PE P-38:2

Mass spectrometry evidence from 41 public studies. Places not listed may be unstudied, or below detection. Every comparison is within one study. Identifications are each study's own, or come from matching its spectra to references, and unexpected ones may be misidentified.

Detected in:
  blood plasma (Homo sapiens) — 8 studies
  blood serum (Homo sapiens) — 3 studies
  retina (Mus musculus) — 3 studies
  sciatic nerve (Mus musculus) — 3 studies
  subcutaneous adipose tissue (Homo sapiens) — 2 studies
  kidney (Mus musculus) — 2 studies
  blood plasma (Mus musculus) — 2 studies
  liver (Mus musculus) — 2 studies
  eggs (Aedes albopictus) — 1 study
  MDA-MB-468 cells (Homo sapiens) — 1 study
  SKOV3IP1 cells (Homo sapiens) — 1 study
  white adipose tissue (Homo sapiens) — 1 study
  Huh7 cells (Homo sapiens) — 1 study
  Huh-7 Lok cells (Homo sapiens) — 1 study
  GSC 8-11 cells (Homo sapiens) — 1 study
  pancreatic cyst fluid (Homo sapiens) — 1 study
  skeletal muscle (Homo sapiens) — 1 study
  muscle (Homo sapiens) — 1 study
  BT-549 cells (Homo sapiens) — 1 study
  visceral adipose tissue (Homo sapiens) — 1 study
  22Rv1 cells (Homo sapiens) — 1 study
  umbilical cord blood plasma (Homo sapiens) — 1 study
  cord blood plasma (Homo sapiens) — 1 study
  frontal cortex (Homo sapiens) — 1 study
  dorsal root ganglion (Mus musculus) — 1 study
  skeletal muscle (Mus musculus) — 1 study
  blood serum (Mus musculus) — 1 study
  entorhinal cortex (Mus musculus) — 1 study
  primary visual cortex (Mus musculus) — 1 study
  cerebral cortex (Mus musculus) — 1 study
  feces (Mus musculus) — 1 study
  blood plasma (Rattus norvegicus) — 1 study
  supraspinatus muscle (Rattus norvegicus) — 1 study
  distal colon (Rattus norvegicus) — 1 study
  colon (Rattus norvegicus) — 1 study
  intestinal neoplasm (Rattus norvegicus) — 1 study
  cultured cells (Trypanosoma brucei brucei) — 1 study

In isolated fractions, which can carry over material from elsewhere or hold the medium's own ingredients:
  frontal cortex, extracellular vesicles (Homo sapiens) — 1 study
  gastrocnemius muscle, mitochondria (Rattus norvegicus) — 1 study

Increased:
  high-fat diet vs chow diet, both with plain water, in serum of adult male C57BL/6 mice: 1.6-fold (n=11)

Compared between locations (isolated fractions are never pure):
  cord blood vs first trimester maternal plasma, in Homo sapiens: 2.5-fold lower (n=44)